## SCO4987 – D-amino acid deaminase in Streptomyces coelicolor

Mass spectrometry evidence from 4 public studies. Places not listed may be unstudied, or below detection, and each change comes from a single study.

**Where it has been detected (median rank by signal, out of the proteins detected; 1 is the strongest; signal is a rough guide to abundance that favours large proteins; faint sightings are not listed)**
cultured cells; no. 1100 of 1900 (3 studies, 290 to 1200)

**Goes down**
Streptomyces coelicolor colonies grown on SFM agar | strain 2H1A vs wild type | 1.9× (n=3)
Streptomyces coelicolor colonies grown on SFM agar | strain 2H1I vs wild type | 2.4× (n=3)
Streptomyces coelicolor colonies grown on SFM agar | strain 8H1B vs wild type | 1.6× (n=3)
Streptomyces coelicolor colonies grown on SFM agar | strain 9H1A vs wild type | 3.5× (n=3)
Streptomyces coelicolor colonies grown on SFM agar | strain 9H1B vs wild type | 1.6× (n=3)